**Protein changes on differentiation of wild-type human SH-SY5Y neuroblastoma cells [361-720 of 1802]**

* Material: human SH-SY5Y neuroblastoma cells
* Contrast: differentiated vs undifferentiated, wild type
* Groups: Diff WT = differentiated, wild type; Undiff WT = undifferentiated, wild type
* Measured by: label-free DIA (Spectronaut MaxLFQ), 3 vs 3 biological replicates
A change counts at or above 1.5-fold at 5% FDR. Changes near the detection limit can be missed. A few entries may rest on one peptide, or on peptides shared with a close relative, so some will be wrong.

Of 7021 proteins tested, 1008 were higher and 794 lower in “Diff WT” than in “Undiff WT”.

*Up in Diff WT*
* NCAM2 – Neural cell adhesion molecule 2: 4.2x, 3/3 agree
* SLC25A46 – Mitochondrial outer membrane protein SLC25A46: 4.2x, 3/3 agree
* KLF13 – Krueppel-like factor 13: 4.2x, 3/3 agree
* MTCL3 – Microtubule cross-linking factor 3: 4.1x, 3/3 agree
* RAB27B – Ras-related protein Rab-27B: 4.1x, 3/3 agree
* ZSCAN18 – Zinc finger and SCAN domain-containing protein 18: 4.1x, 3/3 agree
* HGSNAT – Heparan-alpha-glucosaminide N-acetyltransferase: 4.1x, 3/3 agree
* ITFG1 – T-cell immunomodulatory protein: 4.1x, 3/3 agree
* MLYCD – Malonyl-CoA decarboxylase, mitochondrial: 4x, 3/3 agree
* NEFM – Neurofilament medium polypeptide: 4x, 3/3 agree
* TP53I11 – Tumor protein p53-inducible protein 11: 4x, 3/3 agree
* REEP2 – Receptor expression-enhancing protein 2: 4x, 3/3 agree
* SNAP25 – Synaptosomal-associated protein 25: 4x, 3/3 agree
* ANTXR2 – Anthrax toxin receptor 2: 4x, 3/3 agree
* TFDP2 – Transcription factor Dp-2: 4x, 3/3 agree
* BLOC1S6 – Biogenesis of lysosome-related organelles complex 1 subunit 6: 3.9x, 3/3 agree
* CEND1 – Cell cycle exit and neuronal differentiation protein 1: 3.9x, 3/3 agree
* ARHGAP36 – Rho GTPase-activating protein 36: 3.9x, 3/3 agree
* CLN5 – Bis(monoacylglycero)phosphate synthase CLN5: 3.9x, 3/3 agree
* HDAC9 – Histone deacetylase 9: 3.9x, 3/3 agree
* MEX3D – RNA-binding protein MEX3D: 3.9x, 3/3 agree
* SLC17A5 – Sialin: 3.9x, 3/3 agree
* TTYH3 – Protein tweety homolog 3: 3.9x, 3/3 agree
* NACAD – NAC-alpha domain-containing protein 1: 3.9x, 3/3 agree
* PANX1 – Pannexin-1: 3.8x, 3/3 agree
* PHOX2B – Paired mesoderm homeobox protein 2B: 3.8x, 3/3 agree
* CBARP – Voltage-dependent calcium channel beta subunit-associated regulatory protein: 3.8x, 3/3 agree
* MYT1 – Myelin transcription factor 1: 3.8x, 3/3 agree
* RBP1 – Isoform of P09455, Retinol binding protein 1, cellular: 3.8x, 3/3 agree
* TRIM36 – E3 ubiquitin-protein ligase TRIM36: 3.7x, 3/3 agree
* DCHS1 – Protocadherin-16: 3.7x, 3/3 agree
* PKIA – cAMP-dependent protein kinase inhibitor alpha: 3.7x, 3/3 agree
* PDK2 – [Pyruvate dehydrogenase (acetyl-transferring)] kinase isozyme 2, mitochondrial: 3.7x, 3/3 agree
* SCG2 – Secretogranin-2: 3.7x, 3/3 agree
* TUBB2A – Tubulin beta-2A chain: 3.7x, 3/3 agree
* CCNT2 – Cyclin-T2: 3.6x, 3/3 agree
* TSPAN9 – Tetraspanin-9: 3.6x, 3/3 agree
* ACP2 – Lysosomal acid phosphatase: 3.6x, 3/3 agree
* PRKAB2 – 5'-AMP-activated protein kinase subunit beta-2: 3.6x, 3/3 agree
* MVP – Major vault protein: 3.6x, 3/3 agree
* IGF2 – Insulin-like growth factor 2: 3.6x, 3/3 agree
* FAM89B – Leucine repeat adapter protein 25: 3.6x, 3/3 agree
* SIAE – Sialate O-acetylesterase: 3.5x, 3/3 agree
* MYLK – Myosin light chain kinase, smooth muscle: 3.5x, 3/3 agree
* LACTB – Serine beta-lactamase-like protein LACTB, mitochondrial: 3.5x, 3/3 agree
* TMX4 – Thioredoxin-related transmembrane protein 4: 3.5x, 3/3 agree
* SPHK2 – Sphingosine kinase 2: 3.5x, 3/3 agree
* DAPK1 – Death-associated protein kinase 1: 3.5x, 3/3 agree
* GLIPR2 – Golgi-associated plant pathogenesis-related protein 1: 3.5x, 3/3 agree
* RUFY3 – Protein RUFY3: 3.5x, 3/3 agree
* WHR1 – Winged helix repair factor 1: 3.5x, 3/3 agree
* SECISBP2 – Selenocysteine insertion sequence-binding protein 2: 3.4x, 3/3 agree
* SYP – Synaptophysin: 3.4x, 3/3 agree
* PLA2G15 – Lysosomal phospholipase A and acyltransferase: 3.4x, 3/3 agree
* HSPA12A – Heat shock 70 kDa protein 12A: 3.4x, 3/3 agree
* SEZ6L2 – Seizure 6-like protein 2: 3.4x, 3/3 agree
* RGS12 – Regulator of G-protein signaling 12: 3.4x, 3/3 agree
* EIF2AK3 – Eukaryotic translation initiation factor 2-alpha kinase 3: 3.4x, 3/3 agree
* ZNF362 – Zinc finger protein 362: 3.4x, 3/3 agree
* TCEANC2 – Transcription elongation factor A N-terminal and central domain-containing protein 2: 3.4x, 2/2 agree
* POMT1 – Protein O-mannosyl-transferase 1: 3.3x, 3/3 agree
* FCHSD1 – F-BAR and double SH3 domains protein 1: 3.3x, 3/3 agree
* MAPK8IP3 – C-Jun-amino-terminal kinase-interacting protein 3: 3.3x, 3/3 agree
* NRBP2 – Nuclear receptor-binding protein 2: 3.3x, 3/3 agree
* IL17RD – Interleukin-17 receptor D: 3.3x, 3/3 agree
* DEGS1 – Sphingolipid delta(4)-desaturase DES1: 3.3x, 3/3 agree
* CYSTM1 – Cysteine-rich and transmembrane domain-containing protein 1: 3.3x, 2/2 agree
* TUBB4A – Tubulin beta-4A chain: 3.3x, 3/3 agree
* PLXNA4 – Plexin-A4: 3.3x, 3/3 agree
* CHCHD6 – MICOS complex subunit MIC25: 3.2x, 3/3 agree
* EXOG – Nuclease EXOG, mitochondrial: 3.2x, 3/3 agree
* TFAP4 – Transcription factor AP-4: 3.2x, 3/3 agree
* ALMS1 – Centrosome-associated protein ALMS1: 3.2x, 3/3 agree
* MAP1B – Microtubule-associated protein 1B: 3.2x, 3/3 agree
* PLXNA3 – Plexin-A3: 3.2x, 3/3 agree
* CASP9 – Caspase-9: 3.2x, 3/3 agree
* RBM20 – RNA-binding protein 20: 3.2x, 3/3 agree
* FAM118B – Protein FAM118B: 3.2x, 3/3 agree
* ASAP2 – Arf-GAP with SH3 domain, ANK repeat and PH domain-containing protein 2: 3.2x, 3/3 agree
* BCAR1 – Breast cancer anti-estrogen resistance protein 1: 3.2x, 3/3 agree
* MAP1LC3B2/MAP1LC3B – Microtubule-associated protein 1 light chain 3 beta 2: 3.2x, 3/3 agree
* DDAH1 – N(G),N(G)-dimethylarginine dimethylaminohydrolase 1: 3.2x, 3/3 agree
* AP1S2 – Isoform of P56377, AP complex subunit sigma: 3.1x, 3/3 agree
* PNPLA8 – Calcium-independent phospholipase A2-gamma: 3.1x, 3/3 agree
* COBLL1 – Cordon-bleu protein-like 1: 3.1x, 3/3 agree
* SYT11 – Synaptotagmin-11: 3.1x, 3/3 agree
* BCL9L – B-cell CLL/lymphoma 9-like protein: 3.1x, 3/3 agree
* DHRS1 – Dehydrogenase/reductase SDR family member 1: 3.1x, 3/3 agree
* SORL1 – Sortilin-related receptor: 3.1x, 3/3 agree
* MAP2 – Microtubule-associated protein 2: 3.1x, 3/3 agree
* ROR2 – Tyrosine-protein kinase transmembrane receptor ROR2: 3.1x, 3/3 agree
* H1-0 – Histone H1.0: 3.1x, 3/3 agree
* ADPRM – Manganese-dependent ADP-ribose/CDP-alcohol diphosphatase: 3.1x, 3/3 agree
* AUTS2 – Autism susceptibility gene 2 protein: 3.1x, 3/3 agree
* GNAZ – Guanine nucleotide-binding protein G(z) subunit alpha: 3.1x, 3/3 agree
* BTBD9 – BTB/POZ domain-containing protein 9: 3x, 3/3 agree
* PHKB – Phosphorylase b kinase regulatory subunit beta: 3x, 3/3 agree
* METAP2 – Methionine aminopeptidase 2: 3x, 3/3 agree
* TUBB3 – Tubulin beta-3 chain: 3x, 3/3 agree
* RAB6B – Ras-related protein Rab-6B: 3x, 3/3 agree
* MARF1 – Meiosis regulator and mRNA stability factor 1: 3x, 3/3 agree
* FUCA1 – Tissue alpha-L-fucosidase: 3x, 3/3 agree
* GTPBP3 – 5-taurinomethyluridine-[tRNA] synthase subunit GTPB3, mitochondrial: 3x, 3/3 agree
* HECTD4 – Isoform of Q9Y4D8, Probable E3 ubiquitin-protein ligase HECTD4: 3x, 3/3 agree
* HDGFL3 – Hepatoma-derived growth factor-related protein 3: 3x, 3/3 agree
* PWWP3A – PWWP domain-containing DNA repair factor 3A: 3x, 3/3 agree
* CADM4 – Cell adhesion molecule 4: 3x, 3/3 agree
* GDPD1 – Lysophospholipase D GDPD1: 3x, 3/3 agree
* DLGAP4 – Disks large-associated protein 4: 3x, 3/3 agree
* FBLL1 – RNA 2'-O-methyltransferase FBLL1: 3x, 3/3 agree
* CYP26B1 – Cytochrome P450 26B1: 3x, 3/3 agree
* UVRAG – UV radiation resistance-associated gene protein: 3x, 3/3 agree
* CRELD1 – Protein disulfide isomerase CRELD1: 3x, 3/3 agree
* ARL8A – ADP-ribosylation factor-like protein 8A: 3x, 3/3 agree
* PIGQ – Phosphatidylinositol N-acetylglucosaminyltransferase subunit Q: 3x, 3/3 agree
* NAGA – Alpha-N-acetylgalactosaminidase: 3x, 3/3 agree
* IPO13 – Importin-13: 3x, 3/3 agree
* NCAM1 – Neural cell adhesion molecule 1: 3x, 3/3 agree
* PAK3 – Serine/threonine-protein kinase PAK 3: 2.9x, 3/3 agree
* BBS7 – BBSome complex member BBS7: 2.9x, 3/3 agree
* PLEKHO1 – Pleckstrin homology domain-containing family O member 1: 2.9x, 3/3 agree
* TSR2 – Pre-rRNA-processing protein TSR2 homolog: 2.9x, 3/3 agree
* ARSD – Arylsulfatase D: 2.9x, 3/3 agree
* MB21D2 – Nucleotidyltransferase MB21D2: 2.9x, 3/3 agree
* DCX – Neuronal migration protein doublecortin: 2.9x, 3/3 agree
* ERAP1 – Endoplasmic reticulum aminopeptidase 1: 2.9x, 3/3 agree
* RAB39B – Ras-related protein Rab-39B: 2.9x, 3/3 agree
* NEFL – Neurofilament light polypeptide: 2.9x, 3/3 agree
* PHPT1 – 14 kDa phosphohistidine phosphatase: 2.9x, 3/3 agree
* ATP9A – Probable phospholipid-transporting ATPase IIA: 2.9x, 3/3 agree
* MLX – Max-like protein X: 2.9x, 3/3 agree
* SLC27A1 – Long-chain fatty acid transport protein 1: 2.9x, 3/3 agree
* SLC27A3 – Long-chain fatty acid transport protein 3: 2.9x, 3/3 agree
* TMLHE – Trimethyllysine dioxygenase, mitochondrial: 2.9x, 3/3 agree
* ZNHIT6 – Box C/D snoRNA protein 1: 2.9x, 3/3 agree
* LAMA5 – Laminin subunit alpha-5: 2.9x, 3/3 agree
* SLC35B1 – Solute carrier family 35 member B1: 2.9x, 3/3 agree
* PGM2L1 – Glucose 1,6-bisphosphate synthase: 2.8x, 3/3 agree
* CFAP300 – Cilia- and flagella-associated protein 300: 2.8x, 3/3 agree
* MAP1LC3A – Microtubule-associated protein 1 light chain 3 alpha: 2.8x, 3/3 agree
* ATL1 – Atlastin-1: 2.8x, 3/3 agree
* TPGS1 – Tubulin polyglutamylase complex subunit 1: 2.8x, 3/3 agree
* HEBP2 – Heme-binding protein 2: 2.8x, 3/3 agree
* ARSA – Arylsulfatase A: 2.8x, 3/3 agree
* NEDD4L – E3 ubiquitin-protein ligase NEDD4-like: 2.8x, 3/3 agree
* MSL2 – E3 ubiquitin-protein ligase MSL2: 2.8x, 3/3 agree
* BORCS8 – BLOC-1-related complex subunit 8: 2.8x, 3/3 agree
* PRDM2 – PR domain zinc finger protein 2: 2.8x, 3/3 agree
* RTL8A – Retrotransposon Gag-like protein 8A: 2.8x, 3/3 agree
* LAMP2 – Lysosome-associated membrane glycoprotein 2: 2.8x, 3/3 agree
* CDK19 – Cyclin-dependent kinase 19: 2.8x, 3/3 agree
* AGO1 – Protein argonaute-1: 2.8x, 3/3 agree
* ALS2 – Alsin: 2.8x, 3/3 agree
* CPXM1 – Probable carboxypeptidase X1: 2.8x, 3/3 agree
* RAB3C – Ras-related protein Rab-3C: 2.8x, 3/3 agree
* SNX29 – Sorting nexin-29: 2.8x, 3/3 agree
* GMEB2 – Glucocorticoid modulatory element-binding protein 2: 2.8x, 2/2 agree
* VAT1L – Synaptic vesicle membrane protein VAT-1 homolog-like: 2.8x, 3/3 agree
* NCK2 – Cytoplasmic protein NCK2: 2.8x, 3/3 agree
* GPAT4 – Glycerol-3-phosphate acyltransferase 4: 2.7x, 3/3 agree
* SYN2 – Synapsin-2: 2.7x, 3/3 agree
* DDAH2 – Putative hydrolase DDAH2: 2.7x, 3/3 agree
* NTAN1 – Protein N-terminal asparagine amidohydrolase: 2.7x, 3/3 agree
* PTDSS2 – Phosphatidylserine synthase 2: 2.7x, 3/3 agree
* KIAA1191 – Putative monooxygenase p33MONOX: 2.7x, 3/3 agree
* SELENOH – Selenoprotein H: 2.7x, 3/3 agree
* SLC25A1 – Tricarboxylate transport protein, mitochondrial: 2.7x, 3/3 agree
* CHGA – Chromogranin-A: 2.7x, 3/3 agree
* SNX15 – Sorting nexin-15: 2.7x, 3/3 agree
* ATAT1 – Alpha-tubulin N-acetyltransferase 1: 2.6x, 3/3 agree
* PDE5A – cGMP-specific 3',5'-cyclic phosphodiesterase: 2.6x, 3/3 agree
* DHCR24 – Delta(24)-sterol reductase: 2.6x, 3/3 agree
* NEO1 – Neogenin: 2.6x, 3/3 agree
* CLIP2 – CAP-Gly domain-containing linker protein 2: 2.6x, 3/3 agree
* OGDH – 2-oxoglutarate dehydrogenase complex component E1: 2.6x, 3/3 agree
* MGST3 – Glutathione S-transferase 3, mitochondrial: 2.6x, 3/3 agree
* ANO8 – Anoctamin-8: 2.6x, 3/3 agree
* GRAMD4 – GRAM domain-containing protein 4: 2.6x, 3/3 agree

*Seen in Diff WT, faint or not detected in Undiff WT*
* USP30 – Ubiquitin carboxyl-terminal hydrolase 30: 3/3 replicates
* HMX3 – Homeobox protein HMX3: 3/3 replicates
* TSPYL2 – Testis-specific Y-encoded-like protein 2: 3/3 replicates
* DOP1A – Protein DOP1A: 3/3 replicates

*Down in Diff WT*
* POLR2I – DNA-directed RNA polymerase II subunit RPB9: 3x, 3/3 agree
* FAHD2A – Oxaloacetate tautomerase FAHD2A, mitochondrial: 3x, 3/3 agree
* TTLL12 – Tubulin--tyrosine ligase-like protein 12: 3x, 3/3 agree
* PM20D2 – Xaa-Arg dipeptidase: 3x, 3/3 agree
* DNAJC12 – DnaJ homolog subfamily C member 12: 3x, 3/3 agree
* LGALS3 – Galectin-3: 2.9x, 3/3 agree
* MSRB3 – Methionine-R-sulfoxide reductase B3: 2.9x, 3/3 agree
* BZW2 – eIF5-mimic protein 1: 2.9x, 3/3 agree
* GNG5 – Guanine nucleotide-binding protein G(I)/G(S)/G(O) subunit gamma-5: 2.9x, 3/3 agree
* P3H4 – Endoplasmic reticulum protein SC65: 2.9x, 3/3 agree
* PROX1 – Prospero homeobox protein 1: 2.9x, 3/3 agree
* UTP25 – U3 small nucleolar RNA-associated protein 25 homolog: 2.9x, 3/3 agree
* CEP44 – Centrosomal protein of 44 kDa: 2.9x, 3/3 agree
* HELLS – Lymphoid-specific helicase: 2.9x, 3/3 agree
* CYGB – Cytoglobin: 2.8x, 3/3 agree
* VIM – Vimentin: 2.8x, 3/3 agree
* MTHFD2 – Bifunctional methylenetetrahydrofolate dehydrogenase/cyclohydrolase, mitochondrial: 2.8x, 3/3 agree
* PKP2 – Plakophilin-2: 2.8x, 3/3 agree
* ABCC4 – ATP-binding cassette sub-family C member 4: 2.8x, 3/3 agree
* SUFU – Suppressor of fused homolog: 2.8x, 3/3 agree
* UCK2 – Uridine-cytidine kinase 2: 2.8x, 3/3 agree
* PIR – Pirin: 2.8x, 3/3 agree
* FSAF1 – 40S small subunit processome assembly factor 1: 2.8x, 3/3 agree
* TTC38 – Tetratricopeptide repeat protein 38: 2.7x, 3/3 agree
* CHORDC1 – Cysteine and histidine-rich domain-containing protein 1: 2.7x, 3/3 agree
* DBH – Dopamine beta-hydroxylase: 2.7x, 3/3 agree
* COA4 – Cytochrome c oxidase assembly factor 4 homolog, mitochondrial: 2.7x, 3/3 agree
* ERI1 – 3'-5' exoribonuclease 1: 2.7x, 3/3 agree
* SUMF1 – Formylglycine-generating enzyme: 2.7x, 3/3 agree
* EHD4 – EH domain-containing protein 4: 2.7x, 3/3 agree
* MKKS – Alternative protein MKKS: 2.7x, 3/3 agree
* SPTY2D1 – Protein SPT2 homolog: 2.7x, 3/3 agree
* FBXO4 – F-box only protein 4: 2.7x, 3/3 agree
* AK6 – Adenylate kinase isoenzyme 6: 2.7x, 3/3 agree
* SEPTIN10 – Septin-10: 2.7x, 3/3 agree
* MCAT – Malonyl-CoA-acyl carrier protein transacylase, mitochondrial: 2.7x, 3/3 agree
* LPCAT2 – Lysophosphatidylcholine acyltransferase 2: 2.6x, 3/3 agree
* ELF1 – ETS-related transcription factor Elf-1: 2.6x, 3/3 agree
* FBXO22 – F-box only protein 22: 2.6x, 3/3 agree
* BAIAP2 – BAR/IMD domain-containing adapter protein 2: 2.6x, 3/3 agree
* SYNPO2 – Synaptopodin-2: 2.6x, 3/3 agree
* SCAF11 – Protein SCAF11: 2.6x, 3/3 agree
* TMEM248 – Transmembrane protein 248: 2.6x, 3/3 agree
* NOM1 – Nucleolar MIF4G domain-containing protein 1: 2.6x, 3/3 agree
* ANXA4 – Annexin A4: 2.6x, 3/3 agree
* GSE1 – Genetic suppressor element 1: 2.6x, 3/3 agree
* RRM1 – Ribonucleoside-diphosphate reductase large subunit: 2.6x, 3/3 agree
* GNG12 – Guanine nucleotide-binding protein G(I)/G(S)/G(O) subunit gamma-12: 2.6x, 3/3 agree
* STRA6 – Receptor for retinol uptake STRA6: 2.6x, 3/3 agree
* HSPB1 – Heat shock protein beta-1: 2.6x, 3/3 agree
* ASL – Argininosuccinate lyase: 2.6x, 3/3 agree
* MCCC1 – Methylcrotonoyl-CoA carboxylase subunit alpha, mitochondrial: 2.6x, 3/3 agree
* TMEM123 – Porimin: 2.6x, 3/3 agree
* YAF2 – YY1-associated factor 2: 2.6x, 2/2 agree
* MRC2 – C-type mannose receptor 2: 2.5x, 3/3 agree
* WDR75 – WD repeat-containing protein 75: 2.5x, 3/3 agree
* SS18L2 – SS18-like protein 2: 2.5x, 3/3 agree
* P3H3 – Prolyl 3-hydroxylase 3: 2.5x, 3/3 agree
* IFRD2 – Interferon-related developmental regulator 2: 2.5x, 3/3 agree
* LARP4 – La-related protein 4: 2.5x, 3/3 agree
* AHNAK – Neuroblast differentiation-associated protein AHNAK: 2.5x, 3/3 agree
* HAND1 – Heart- and neural crest derivatives-expressed protein 1: 2.5x, 3/3 agree
* BAZ1A – Bromodomain adjacent to zinc finger domain protein 1A: 2.5x, 3/3 agree
* PNP – Purine nucleoside phosphorylase: 2.5x, 3/3 agree
* ACAP3 – Arf-GAP with coiled-coil, ANK repeat and PH domain-containing protein 3: 2.5x, 3/3 agree
* LMCD1 – LIM and cysteine-rich domains protein 1: 2.5x, 3/3 agree
* ASNS – Asparagine synthetase [glutamine-hydrolyzing]: 2.5x, 3/3 agree
* EHHADH – Peroxisomal bifunctional enzyme: 2.4x, 3/3 agree
* TRAF5 – TNF receptor-associated factor 5: 2.4x, 3/3 agree
* DDX10 – Probable ATP-dependent RNA helicase DDX10: 2.4x, 3/3 agree
* EMG1 – Ribosomal RNA small subunit methyltransferase NEP1: 2.4x, 3/3 agree
* PAICS – Bifunctional phosphoribosylaminoimidazole carboxylase/phosphoribosylaminoimidazole succinocarboxamide synthetase: 2.4x, 3/3 agree
* ATP1B3 – Sodium/potassium-transporting ATPase subunit beta-3: 2.4x, 3/3 agree
* TRABD – TraB domain-containing protein: 2.4x, 3/3 agree
* ELMO1 – Engulfment and cell motility protein 1: 2.4x, 3/3 agree
* FAM83D – Protein FAM83D: 2.4x, 3/3 agree
* PDK1 – [Pyruvate dehydrogenase (acetyl-transferring)] kinase isozyme 1, mitochondrial: 2.4x, 3/3 agree
* RAB28 – Ras-related protein Rab-28: 2.4x, 3/3 agree
* ANAPC15 – Anaphase-promoting complex subunit 15: 2.4x, 3/3 agree
* GNPNAT1 – Glucosamine 6-phosphate N-acetyltransferase: 2.4x, 3/3 agree
* LYAR – Cell growth-regulating nucleolar protein: 2.4x, 3/3 agree
* RAB11A – Ras-related protein Rab-11A: 2.4x, 3/3 agree
* TIMM17A – Mitochondrial import inner membrane translocase subunit Tim17-A: 2.4x, 3/3 agree
* GALK1 – Galactokinase: 2.4x, 3/3 agree
* GRWD1 – Glutamate-rich WD repeat-containing protein 1: 2.4x, 3/3 agree
* SDC1 – Syndecan-1: 2.4x, 3/3 agree
* CIP2A – Protein CIP2A: 2.3x, 3/3 agree
* ZCCHC9 – Zinc finger CCHC domain-containing protein 9: 2.3x, 3/3 agree
* NOP14 – Nucleolar protein 14: 2.3x, 3/3 agree
* SYPL1 – Synaptophysin-like protein 1: 2.3x, 3/3 agree
* CEP131 – Centrosomal protein of 131 kDa: 2.3x, 3/3 agree
* HGF – Hepatocyte growth factor: 2.3x, 3/3 agree
* BRWD1 – Bromodomain and WD repeat-containing protein 1: 2.3x, 2/2 agree
* PYCR1 – Pyrroline-5-carboxylate reductase 1, mitochondrial: 2.3x, 3/3 agree
* KCTD1 – BTB/POZ domain-containing protein KCTD1: 2.3x, 3/3 agree
* RAB39A – Ras-related protein Rab-39A: 2.3x, 3/3 agree
* PPAT – Amidophosphoribosyltransferase: 2.3x, 3/3 agree
* USP28 – Ubiquitin carboxyl-terminal hydrolase 28: 2.3x, 3/3 agree
* BIN1 – Myc box-dependent-interacting protein 1: 2.3x, 3/3 agree
* PLOD1 – Procollagen-lysine,2-oxoglutarate 5-dioxygenase 1: 2.3x, 3/3 agree
* GPN3 – GPN-loop GTPase 3: 2.3x, 3/3 agree
* NHERF2 – Na(+)/H(+) exchange regulatory cofactor NHE-RF2: 2.3x, 3/3 agree
* USP17L3/USP17L5/USP17L15/… – Ubiquitin carboxyl-terminal hydrolase 17-like protein 3: 2.3x, 3/3 agree
* PAIP2 – Polyadenylate-binding protein-interacting protein 2: 2.3x, 3/3 agree
* TYMS – Thymidylate synthase: 2.2x, 3/3 agree
* FAM162A – Protein FAM162A: 2.2x, 3/3 agree
* DDX21 – Nucleolar RNA helicase 2: 2.2x, 3/3 agree
* WDR46 – WD repeat-containing protein 46: 2.2x, 3/3 agree
* FLNA – Filamin-A: 2.2x, 3/3 agree
* COQ6 – Ubiquinone biosynthesis monooxygenase COQ6, mitochondrial: 2.2x, 3/3 agree
* XPA – DNA repair protein complementing XP-A cells: 2.2x, 3/3 agree
* NOL10 – Nucleolar protein 10: 2.2x, 3/3 agree
* ADAM22 – Disintegrin and metalloproteinase domain-containing protein 22: 2.2x, 3/3 agree
* APRT – Adenine phosphoribosyltransferase: 2.2x, 3/3 agree
* MPP2 – MAGUK p55 subfamily member 2: 2.2x, 2/2 agree
* ZNF622 – Cytoplasmic 60S subunit biogenesis factor ZNF622: 2.2x, 3/3 agree
* TFB2M – Dimethyladenosine transferase 2, mitochondrial: 2.2x, 3/3 agree
* MAK16 – Protein MAK16 homolog: 2.2x, 3/3 agree
* ACSF2 – Medium-chain acyl-CoA ligase ACSF2, mitochondrial: 2.2x, 3/3 agree
* UBE2S – Ubiquitin-conjugating enzyme E2 S: 2.2x, 3/3 agree
* GPD1 – Glycerol-3-phosphate dehydrogenase [NAD(+)], cytoplasmic: 2.2x, 3/3 agree
* NLE1 – Notchless protein homolog 1: 2.2x, 3/3 agree
* MTHFD1 – C-1-tetrahydrofolate synthase, cytoplasmic: 2.2x, 3/3 agree
* PCK2 – Phosphoenolpyruvate carboxykinase [GTP], mitochondrial: 2.2x, 3/3 agree
* LIMA1 – LIM domain and actin-binding protein 1: 2.2x, 3/3 agree
* INSM2 – Insulinoma-associated protein 2: 2.2x, 3/3 agree
* MTAP – S-methyl-5'-thioadenosine phosphorylase: 2.2x, 3/3 agree
* NUDT5 – ADP-sugar pyrophosphatase: 2.2x, 3/3 agree
* TFB1M – Dimethyladenosine transferase 1, mitochondrial: 2.2x, 3/3 agree
* GULP1 – PTB domain-containing engulfment adapter protein 1: 2.2x, 3/3 agree
* CFAP298 – Cilia- and flagella-associated protein 298: 2.2x, 3/3 agree
* SSX2IP – Afadin- and alpha-actinin-binding protein: 2.2x, 3/3 agree
* CGREF1 – Cell growth regulator with EF hand domain protein 1: 2.1x, 3/3 agree
* CDC45 – Cell division control protein 45 homolog: 2.1x, 3/3 agree
* UTP14A – U3 small nucleolar RNA-associated protein 14 homolog A: 2.1x, 3/3 agree
* LDHB – L-lactate dehydrogenase B chain: 2.1x, 3/3 agree
* LRRFIP1 – Leucine-rich repeat flightless-interacting protein 1: 2.1x, 3/3 agree
* ENO1 – Alpha-enolase: 2.1x, 3/3 agree
* PUS7 – Pseudouridylate synthase 7 homolog: 2.1x, 3/3 agree
* PWP2 – Periodic tryptophan protein 2 homolog: 2.1x, 3/3 agree
* POLRMT – DNA-directed RNA polymerase, mitochondrial: 2.1x, 3/3 agree
* PBK – Lymphokine-activated killer T-cell-originated protein kinase: 2.1x, 3/3 agree
* IMPDH1 – Inosine-5'-monophosphate dehydrogenase 1: 2.1x, 3/3 agree
* ATAD3B – ATPase family AAA domain-containing protein 3B: 2.1x, 3/3 agree
* RFLNB – Refilin-B: 2.1x, 3/3 agree
* SLC16A1 – Monocarboxylate transporter 1: 2.1x, 3/3 agree
* REXO2 – Oligoribonuclease, mitochondrial: 2.1x, 3/3 agree
* UAP1 – UDP-N-acetylhexosamine pyrophosphorylase: 2.1x, 3/3 agree
* ZNF654 – Zinc finger protein 654: 2.1x, 3/3 agree
* MED13 – Mediator of RNA polymerase II transcription subunit 13: 2.1x, 3/3 agree
* TBL3 – Transducin beta-like protein 3: 2.1x, 3/3 agree
* ESF1 – ESF1 homolog: 2.1x, 3/3 agree
* BDH2 – Dehydrogenase/reductase SDR family member 6: 2.1x, 3/3 agree
* OGFOD1 – Prolyl 3-hydroxylase OGFOD1: 2.1x, 3/3 agree
* GRPEL2 – GrpE protein homolog 2, mitochondrial: 2.1x, 3/3 agree
* RCOR1 – REST corepressor 1: 2.1x, 3/3 agree
* GPATCH4 – G patch domain-containing protein 4: 2.1x, 3/3 agree
* DMTN – Dematin: 2.1x, 3/3 agree
* EIF4E2 – Eukaryotic translation initiation factor 4E type 2: 2.1x, 3/3 agree
* PPFIBP1 – Liprin-beta-1: 2.1x, 3/3 agree
* SHC1 – SHC-transforming protein 1: 2.1x, 3/3 agree
* NGRN – Neugrin: 2.1x, 3/3 agree
* NMD3 – 60S ribosomal export protein NMD3: 2.1x, 3/3 agree
* GART – Trifunctional purine biosynthetic protein adenosine-3: 2.1x, 3/3 agree
* WDR36 – WD repeat-containing protein 36: 2.1x, 3/3 agree
* MICU1 – Calcium uptake protein 1, mitochondrial: 2.1x, 3/3 agree
* RASA4B – Ras GTPase-activating protein 4B: 2.1x, 3/3 agree
* NOC3L – Nucleolar complex protein 3 homolog: 2.1x, 3/3 agree
* GPD1L – Glycerol-3-phosphate dehydrogenase 1-like protein: 2x, 3/3 agree
* VPS37B – Vacuolar protein sorting-associated protein 37B: 2x, 3/3 agree
* ADSL – Adenylosuccinate lyase: 2x, 3/3 agree
* SLC39A14 – Metal cation symporter ZIP14: 2x, 3/3 agree
* LPIN1 – Phosphatidate phosphatase LPIN1: 2x, 3/3 agree
* UNC13D – Protein unc-13 homolog D: 2x, 3/3 agree
* PUS1 – Pseudouridylate synthase 1 homolog: 2x, 3/3 agree
* DAP – Death-associated protein 1: 2x, 3/3 agree
* STX4 – Syntaxin-4: 2x, 3/3 agree
* ALKBH5 – RNA demethylase ALKBH5: 2x, 3/3 agree